Bile acids in cecal contents of pregnant humanized germ-free mice given Lactiplantibacillus plantarum

Female germ-free mice carrying a human fecal microbiota were fed standard chow during gestation. They also received the probiotic Lactiplantibacillus plantarum by oral gavage twice a week for three weeks. Bile acids in the cecal contents were then measured by targeted LC-MS/MS. Gut bacteria deconjugate and transform host-derived bile acids, so a probiotic can in principle reshape this pool.

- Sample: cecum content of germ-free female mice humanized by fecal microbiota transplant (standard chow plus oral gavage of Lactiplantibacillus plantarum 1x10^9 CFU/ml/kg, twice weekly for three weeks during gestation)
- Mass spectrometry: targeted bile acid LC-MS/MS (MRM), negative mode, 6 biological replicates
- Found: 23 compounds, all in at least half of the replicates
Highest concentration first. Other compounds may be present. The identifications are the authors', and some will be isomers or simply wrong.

rank	metabolite	found_in
1	beta-Muricholic acid	6/6
2	alpha-Muricholic acid	6/6
3	12-Ketolithocholic acid sulfate	6/6
4	Lithocholic acid	6/6
5	Norcholic acid	6/6
6	Cholic acid	6/6
7	Hyodeoxycholic acid	6/6
8	Tauro-beta-muricholic acid	6/6
9	Isolithocholic acid	6/6
10	Lithocholic acid 3-sulfate	5/6
11	Ursocholic acid	6/6
12	Norursodeoxycholic acid	6/6
13	7,12-Diketolithocholic acid sulfate	6/6
14	Taurocholic acid	6/6
15	Allolithocholic acid	6/6
16	Taurodeoxycholic acid	6/6
17	beta-Ursodeoxycholic acid	6/6
18	Chenodeoxycholic acid	6/6
19	Taurochenodeoxycholic acid	6/6
20	7-Ketolithocholic acid sulfate	6/6
21	Tauro-alpha-muricholic acid	6/6
22	Glycodeoxycholic acid	3/6
23	Taurohyodeoxycholic acid or Tauroursodeoxycholic acid	4/6

Beta-muricholic acid, a primary bile acid characteristic of mice, makes up most of the measured pool. Unconjugated bile acids clearly outweigh taurine conjugates such as tauro-beta-muricholic acid, which points to extensive microbial deconjugation in the cecum.